# PF3D7_0721400 – Rhoptry protein, putative, Plasmodium falciparum

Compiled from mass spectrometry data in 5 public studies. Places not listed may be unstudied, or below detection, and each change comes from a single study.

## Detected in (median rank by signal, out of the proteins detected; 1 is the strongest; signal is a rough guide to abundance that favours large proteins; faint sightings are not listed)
- asexual blood stage (Plasmodium falciparum with Homo sapiens): rank 600 of 5900 (1 study)
- stage V gametocytes: rank 570 of 2300 (1 study)
- cultured cells: rank 870 of 3800 (2 studies, 580 to 1200)
- cultured cells (Plasmodium falciparum with Homo sapiens): rank 1500 of 2600 (1 study)
- gametocytes: rank 2600 of 4300 (1 study)